**Polar metabolites in feces of germ-free mice colonized with cecal microbiota from standard-diet-fed donors and given AOM/DSS**

Germ-free mice were colonized by gavage with cecal content from donor mice carrying a humanized microbiome that had been fed a standard diet. The recipients were given azoxymethane (AOM), a colon carcinogen, followed by cycles of dextran sulfate sodium (DSS), which inflames the colon, to induce colitis-associated colorectal tumours. Fecal pellets were extracted with water, methanol and chloroform, and the polar phase was profiled by untargeted HILIC LC-MS. This group is the control for recipients of microbiota from ketogenic-diet-fed donors.

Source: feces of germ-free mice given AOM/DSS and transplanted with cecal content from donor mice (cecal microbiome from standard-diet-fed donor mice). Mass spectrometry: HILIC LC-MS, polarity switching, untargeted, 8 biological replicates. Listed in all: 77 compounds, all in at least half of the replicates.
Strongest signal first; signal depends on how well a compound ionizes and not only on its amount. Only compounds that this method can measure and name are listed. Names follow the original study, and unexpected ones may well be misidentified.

Lactic acid; Uridine; O-Acetylserine; Pyroglutamic acid; Betaine; Proline; Creatine; Choline; Orotic acid; Maleic acid; Citric acid; Nicotinic acid; Picolinic acid; N-Acetylglutamic acid; Uracil; Valine.
Phenylalanine; Glutamic acid; N-Acetylaspartic acid; Succinic acid; Malic acid; Adenine; Leucine; Acetylcarnitine; Isoleucine; Methionine; Pyridoxine; Glutamine; Inosine; Tyrosine; Taurine; Pantothenic acid.
Indoleacetic acid; Creatinine; Alanine; Threonine; Tryptophan; Aspartic acid; Glyceric acid; Ketoleucine; Nicotinamide; Sarcosine; Thiosulfate; Glucose; 4-Hydroxyproline; Kynurenic acid; Oxalic acid; 3-Hydroxyglutaric acid.
Guanine; Arginine; Thymine; Glucose 6-phosphate: seen in 7 of 8; Gluconic acid; 2-Oxoglutaric acid; Uric acid: seen in 7 of 8; Fumaric acid; Indole-3-propionic acid; Indolelactic acid: seen in 6 of 8; Galacturonic acid; Sedoheptulose 7-phosphate: seen in 4 of 8; Cytosine; Lysine; Citramalic acid; Serine.
Fructose 6-phosphate: seen in 7 of 8; 2-Hydroxyadipic acid; Mannose 1-phosphate: seen in 4 of 8; Glutaric acid: seen in 6 of 8; Glycerol 3-phosphate; UMP; Ribose 5-phosphate: seen in 4 of 8; Xanthurenic acid: seen in 5 of 8; AMP; Malonic acid: seen in 5 of 8; Ornithine; Threonic acid: seen in 4 of 8; FMN: seen in 4 of 8.

Lactic acid far outranks everything else, followed by uridine, O-acetylserine and pyroglutamic acid, with free amino acids, nucleobases and TCA-cycle acids further down. Bacterial tryptophan products such as indoleacetic acid, indole-3-propionic acid and indolelactic acid are also detected. Ion intensities depend on how well each compound ionizes, so the order is only a rough guide to relative amounts.